CPK13 (Calcium-dependent protein kinase 13) in Arabidopsis thaliana

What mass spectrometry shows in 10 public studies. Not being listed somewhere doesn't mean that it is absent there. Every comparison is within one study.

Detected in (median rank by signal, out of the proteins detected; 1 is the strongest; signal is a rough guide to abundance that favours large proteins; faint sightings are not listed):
- shoot | rank 1600 of 4100 (2 studies, 1200 to 2100)
- root | rank 3800 of 7600 (3 studies, 2100 to 4800)
- seedling | rank 3500 of 5800 (1 study)

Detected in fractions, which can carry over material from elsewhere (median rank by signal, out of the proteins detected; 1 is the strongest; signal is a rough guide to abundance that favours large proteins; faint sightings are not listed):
- root, plasma membrane | rank 1300 of 4800 (1 study)

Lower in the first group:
- Arabidopsis thaliana plants | carbon starvation vs control with carbon, in atg7 knockout | 2.3x (n=4)

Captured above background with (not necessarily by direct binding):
- streptavidin pull-downs from roots of Arabidopsis thaliana seedlings fed biotin | CASP1-TurboID vs cytosolic TurboID | 10x (n=3)
- streptavidin pull-downs from 7-day-old Arabidopsis thaliana seedlings expressing TurboID-Venus-ROP6 vs streptavidin pull-downs from 7-day-old Arabidopsis thaliana seedlings expressing TurboID-YFP | TurboID-ROP6 pull-down vs TurboID-YFP alone, both mock-treated | quantified only in ROP6 mock (n=3)

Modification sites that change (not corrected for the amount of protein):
- S512 and/or S514 phosphorylation (Q8W4I7): Arabidopsis thaliana suspension cell cultures | phosphate vs phosphate-starved | 3x higher (n=4)